CNAG_01704 (Mechanosensitive ion channel protein), Cryptococcus neoformans

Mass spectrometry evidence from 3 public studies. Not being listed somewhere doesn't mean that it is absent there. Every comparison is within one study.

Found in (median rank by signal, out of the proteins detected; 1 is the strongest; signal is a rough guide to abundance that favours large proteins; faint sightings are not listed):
- cultured cells — rank 1200 of 2700 (3 studies, 1100 to 2100)

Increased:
- hypervirulent isolate UgCl422 vs reference strain KN99α — Cryptococcus neoformans serotype A strains cultured in YPD broth — 1.6× (n=4)

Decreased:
- DMEM at 37°C and 5% CO2 vs YPD at 30°C, wild type — Cryptococcus neoformans KN99 cells — 3.3× (n=4)